Schizosaccharomyces pombe Nucleolar protein dnt1 (dnt1)

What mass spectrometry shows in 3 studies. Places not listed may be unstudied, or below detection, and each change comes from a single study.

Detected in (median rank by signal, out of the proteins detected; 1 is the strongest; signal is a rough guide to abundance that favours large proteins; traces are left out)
• cultured cells | #1700 of 3000 (2 studies, 1300 to 2100)

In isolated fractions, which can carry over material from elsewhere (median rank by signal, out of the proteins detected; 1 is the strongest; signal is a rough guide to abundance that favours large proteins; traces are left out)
• cultured cells, culture medium | #440 of 2800 (1 study)

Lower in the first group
• phosphate starvation for 12 h vs phosphate-replete medium [culture medium of Schizosaccharomyces pombe cells grown in defined synthetic medium for 12 h]: 1.5-fold (n=3)